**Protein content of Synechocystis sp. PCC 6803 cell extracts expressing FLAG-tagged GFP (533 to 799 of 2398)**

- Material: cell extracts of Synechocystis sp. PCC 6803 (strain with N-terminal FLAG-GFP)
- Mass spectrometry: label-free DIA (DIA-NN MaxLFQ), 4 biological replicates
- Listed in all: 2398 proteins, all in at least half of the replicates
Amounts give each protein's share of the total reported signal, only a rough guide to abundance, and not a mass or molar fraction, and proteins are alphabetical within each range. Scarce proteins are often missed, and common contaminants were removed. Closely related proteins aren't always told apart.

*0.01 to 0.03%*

| Gene name | Name |
| --- | --- |
| accB | Biotin carboxyl carrier protein of acetyl-CoA carboxylase |
| acpP | Acyl carrier protein |
| acsF1 | Magnesium-protoporphyrin IX monomethyl ester [oxidative] cyclase 1 |
| adhA | Aldehyde reductase AdhA |
| alaS | Alanine--tRNA ligase |
| anmK | Anhydro-N-acetylmuramic acid kinase |
| ape2 | Aminopeptidase N |
| asnS | Asparagine--tRNA ligase |
| braG | High-affinity branched-chain amino acid transport ATP-binding protein |
| btpA | Photosystem I biogenesis protein BtpA |
| ccmL | Carboxysome shell vertex protein CcmL |
| chlM | Magnesium-protoporphyrin O-methyltransferase |
| coaE | Dephospho-CoA kinase |
| cobW | CobW protein |
| cpcS1 | Chromophore lyase CpcS/CpeS 1 |
| crtQ | Zeta-carotene desaturase |
| dctP | C4-dicarboxylase binding protein |
| ddl | D-alanine--D-alanine ligase |
| dfa3 | Putative diflavin flavoprotein A 3 |
| dnaJ1 | Chaperone protein DnaJ 1 |
| dnaN | Beta sliding clamp |
| dtd3 | D-aminoacyl-tRNA deacylase |
| fabH | Beta-ketoacyl-[acyl-carrier-protein] synthase III |
| ffh | Signal recognition particle protein |
| folD | Bifunctional protein FolD |
| fraH | Heterocyst to vegetative cell connection protein |
| frdA | succinate dehydrogenase |
| ftsH2 | ATP-dependent zinc metalloprotease FtsH 2 |
| ftsZ | Cell division protein FtsZ |
| gabD | Probable succinate-semialdehyde dehydrogenase [NADP(+)] |
| galE | UDP-glucose 4-epimerase |
| glbN | Group 1 truncated hemoglobin GlbN |
| glk | Glucokinase |
| glmU | Bifunctional protein GlmU |
| glpK | Glycerol kinase |
| gpmI | 2,3-bisphosphoglycerate-independent phosphoglycerate mutase |
| hhoA | Putative serine protease HhoA |
| hisZ | ATP phosphoribosyltransferase regulatory subunit |
| hoxH | Hydrogenase large subunit |
| ilvA | L-threonine dehydratase |
| infA | Translation initiation factor IF-1 |
| ispE | 4-diphosphocytidyl-2-C-methyl-D-erythritol kinase |
| ispF | 2-C-methyl-D-erythritol 2,4-cyclodiphosphate synthase |
| kaiC1 | Circadian clock oscillator protein KaiC 1 |
| lpxA | Acyl-[acyl-carrier-protein]--UDP-N-acetylglucosamine O-acyltransferase |
| lpxD | UDP-3-O-acylglucosamine N-acyltransferase |
| lysA | Diaminopimelate decarboxylase |
| lysC | aspartate kinase |
| lysS | Lysine--tRNA ligase |
| malQ | 4-alpha-glucanotransferase |
| mdh | Malate dehydrogenase |
| menB | 1,4-dihydroxy-2-naphthoyl-CoA synthase |
| metG | Methionine--tRNA ligase |
| mrp | Iron-sulfur cluster carrier protein |
| msrA1 | Peptide methionine sulfoxide reductase MsrA 1 |
| mtnA | Methylthioribose-1-phosphate isomerase |
| ndhA | NAD(P)H-quinone oxidoreductase subunit 1 |
| ndhI | NAD(P)H-quinone oxidoreductase subunit I |
| ndhJ | NAD(P)H-quinone oxidoreductase subunit J |
| ndhM | NAD(P)H-quinone oxidoreductase subunit M |
| ndhN | NAD(P)H-quinone oxidoreductase subunit N |
| nrtC | Nitrate import ATP-binding protein NrtC |
| ntcA | Global nitrogen regulator |
| nusB | Transcription antitermination protein NusB |
| pcyA | Phycocyanobilin:ferredoxin oxidoreductase |
| pdxH | Pyridoxine/pyridoxamine 5'-phosphate oxidase |
| pepP | Aminopeptidase P |
| pfkA1 | ATP-dependent 6-phosphofructokinase 1 |
| pgl | 6-phosphogluconolactonase |
| phb | Prohibitin |
| pheS | Phenylalanine--tRNA ligase alpha subunit |
| plsX | Phosphate acyltransferase |
| ppx | Exopolyphosphatase |
| proA2 | Gamma-glutamyl phosphate reductase 2 |
| psbP | CyanoP |
| pyk1 | Pyruvate kinase 1 |
| pyrE | Orotate phosphoribosyltransferase |
| pyrR | Bifunctional protein PyrR |
| rbcR | Rubisco operon transcriptional regulator |
| rbfA | Ribosome-binding factor A |
| rfbB | UDP-glucuronate decarboxylase |
| rfbU | Mannosyltransferase B |
| rne | Ribonuclease E |
| rnhA | Ribonuclease HI |
| rplX | Large ribosomal subunit protein uL24 |
| rsfS | Ribosomal silencing factor RsfS |
| rub | Rubredoxin |
| secD | Protein translocase subunit SecD |
| secY | Protein translocase subunit SecY |
| sepF | Cell division protein SepF |
| shc | Squalene-hopene-cyclase |
| sigA | RNA polymerase sigma factor SigA |
| sll0038 | PatA subfamily |
| sll0048 | Sll0048 protein |
| sll0103 | Uncharacterized protein sll0103 |
| sll0147 | Sll0147 protein |
| sll0148 | Sll0148 protein |
| sll0149 | Sll0149 protein |
| sll0172 | Sll0172 protein |
| sll0209 | Long-chain acyl-[acyl-carrier-protein] reductase |
| sll0216 | Sll0216 protein |
| sll0224 | Sll0224 protein |
| sll0272 | Sll0272 protein |
| sll0274 | Sll0274 protein |
| sll0335 | Uncharacterized protein sll0335 |
| sll0487 | Sll0487 protein |
| sll0493 | Sll0493 protein |
| sll0497 | Sll0497 protein |
| sll0572 | Sll0572 protein |
| sll0585 | Sll0585 protein |
| sll0781 | Sll0781 protein |
| sll0837 | Sll0837 protein |
| sll0854 | Sll0854 protein |
| sll0860 | Sll0860 protein |
| sll1053 | Sll1053 protein |
| sll1109 | Sll1109 protein |
| sll1118 | UPF0145 protein sll118 |
| sll1150 | Sll1150 protein |
| sll1296 | histidine kinase |
| sll1307 | Sll1307 protein |
| sll1338 | Sll1338 protein |
| sll1384 | Sll1384 protein |
| sll1390 | Sll1390 protein |
| sll1483 | Protein sll1483 |
| sll1542 | Sll1542 protein |
| sll1568 | Fibrillin |
| sll1663 | Sll1663 protein |
| sll1682 | Alanine dehydrogenase |
| sll1757 | Sll1757 protein |
| sll1769 | Thylakoid protein sll1769 |
| sll1771 | Sll1771 protein |
| sll1775 | Sll1775 protein |
| sll2002 | Sll2002 protein |
| sll7089 | CRISPR-associated RAMP Cmr3 |
| sll7090 | CRISPR-associated protein Cmr2 N-terminal domain-containing protein |
| slr0074 | Iron-sulfur cluster assembly SufBD family protein slr0074 |
| slr0076 | Iron-sulfur cluster assembly SufBD family protein slr0076 |
| slr0105 | Slr0105 protein |
| slr0144 | Slr0144 protein |
| slr0149 | Slr0149 protein |
| slr0322 | histidine kinase |
| slr0333 | Slr0333 protein |
| slr0369 | Cation or drug efflux system protein |
| slr0384 | Slr0384 protein |
| slr0431 | Slr0431 protein |
| slr0455 | Slr0455 protein |
| slr0537 | Uncharacterized sugar kinase slr0537 |
| slr0605 | Slr0605 protein |
| slr0607 | Slr0607 protein |
| slr0609 | 47 kD protein |
| slr0825 | Slr0825 protein |
| slr0907 | Slr0907 protein |
| slr0909 | Slr0909 protein |
| slr0912 | Slr0912 protein |
| slr0924 | Slr0924 protein |
| slr0929 | Slr0929 protein |
| slr0930 | Slr0930 protein |
| slr0942 | Aldo/keto reductase slr0942 |
| slr0989 | Probable transcriptional regulatory protein slr0989 |
| slr0990 | Slr0990 protein |
| slr1098 | Slr1098 protein |
| slr1183 | Slr1183 protein |
| slr1223 | Epimerase family protein slr1223 |
| slr1342 | Slr1342 protein |
| slr1363 | Slr1363 protein |
| slr1385 | Slr1385 protein |
| slr1406 | Slr1406 protein |
| slr1438 | Slr1438 protein |
| slr1512 | Slr1512 protein |
| slr1541 | Slr1541 protein |
| slr1617 | Slr1617 protein |
| slr1624 | Slr1624 protein |
| slr1658 | Slr1658 protein |
| slr1735 | ABC transporter |
| slr1776 | High affinity sulfate transporter |
| slr1794 | Slr1794 protein |
| slr1847 | Nucleoid-associated protein slr1847 |
| slr1923 | Slr1923 protein |
| slr1926 | Slr1926 protein |
| slr2123 | D-isomer specific 2-hydroxyacid dehydrogenase family |
| slr2144 | Slr2144 protein |
| slr5127 | Uncharacterized protein |
| slr6049 | Slr6049 protein |
| speA2 | Biosynthetic arginine decarboxylase 2 |
| ssl1972 | UPF0367 protein ssl1972 |
| ssl2781 | Ssl2781 protein |
| thf1 | Protein Thf1 |
| topA | DNA topoisomerase 1 |
| trpC | Indole-3-glycerol phosphate synthase |
| trpD | Anthranilate phosphoribosyltransferase |
| ycf39 | Photosystem II assembly factor Ycf39 |
| yidC | Membrane protein insertase YidC |
| zam | Acetazolamide conferring resistance protein zam |

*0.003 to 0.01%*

| Gene name | Protein name |
| --- | --- |
| apt | Adenine phosphoribosyltransferase |
| aroE | Shikimate dehydrogenase (NADP(+)) |
| cbiT | Precorrin decarbocylase |
| clpB2 | Chaperone protein ClpB 2 |
| cobA | Cob(I)alamin adenosyltransferase |
| crhR | RNA helicase CrhR |
| cysS | Cysteine--tRNA ligase |
| ftsY | Signal recognition particle receptor FtsY |
| gcvH | Glycine cleavage system H protein |
| hisI | Histidine biosynthesis bifunctional protein HisIE |
| hoxF | Hydrogenase subunit |
| kaiB1 | Circadian clock oscillator protein KaiB1 |
| lepA | Elongation factor 4 |
| lpxB | Lipid-A-disaccharide synthase |
| metH | Methionine synthase |
| murQ | N-acetylmuramic acid 6-phosphate etherase |
| nadE | Glutamine-dependent NAD(+) synthetase |
| nadK1 | NAD kinase 1 |
| pdxJ | Pyridoxine 5'-phosphate synthase |
| proA1 | Gamma-glutamyl phosphate reductase 1 |
| purT | Formate-dependent phosphoribosylglycinamide formyltransferase |
| pyrC' | Probable dihydroorotase-like protein |
| queF | NADPH-dependent 7-cyano-7-deazaguanine reductase |
| sll0069 | Sll0069 protein |
| sll0230 | UPF0045 protein sll0230 |
| sll0236 | Sll0236 protein |
| sll0524 | Sll0524 protein |
| sll0588 | Sll0588 protein |
| sll0596 | Sll0596 protein |
| sll0601 | Deaminated glutathione amidase |
| sll0645 | Sll0645 protein |
| sll0759 | ABC transporter |
| sll0936 | Uncharacterized protein sll0936 |
| sll0982 | Uncharacterized thylakoid-associated protein sll0982 |
| sll1033 | Sll1033 protein |
| sll1036 | Sll1036 protein |
| sll1308 | Sll1308 protein |
| sll1358 | Sll1358 protein |
| sll1530 | Sll1530 protein |
| sll1628 | Sll1628 protein |
| sll1656 | Sll1656 protein |
| sll1693 | Sll1693 protein |
| sll5080 | Non-heme chloroperoxidase |
| sll6060 | Sll6060 protein |
| sll7085 | CRISPR-associated RAMP Cmr6 |
| slr0145 | Slr0145 protein |
| slr0146 | Slr0146 protein |
| slr0280 | Slr0280 protein |
| slr0637 | Slr0637 protein |
| slr0755 | Slr0755 protein |
| slr0769 | Slr0769 protein |
| slr0806 | Slr0806 protein |
| slr1142 | Slr1142 protein |
| slr1194 | Slr1194 protein |
| slr1362 | Slr1362 protein |
| slr1410 | Uncharacterized WD repeat-containing protein slr1410 |
| slr1506 | Poly(ethylene terephthalate) hydrolase |
| slr1573 | Purine nucleoside phosphorylase slr1573 |
| slr1628 | Slr1628 protein |
| slr1702 | Slr1702 protein |
| slr1924 | D-alanyl-D-alanine carboxypeptidase |
| slr2048 | Slr2048 protein |
| slr2101 | Slr2101 protein |
| slr2124 | Short-chain alcohol dehydrogenase family |
| slr7012 | Slr7012 protein |
| spkC | Serine/threonine-protein kinase C |
| ssl1918 | Ssl1918 protein |
| ssl2009 | Thylakoid membrane protein ssl2009 |
| ssr0693 | Ssr0693 protein |
| ssr1114 | Ssr1114 protein |
| stpA | Glucosylglycerol-phosphate phosphatase |
| txlA | Thiol:disulfide interchange protein TxlA homolog |
| tyrS | Tyrosine--tRNA ligase |
| ycf3 | Photosystem I assembly protein Ycf3 |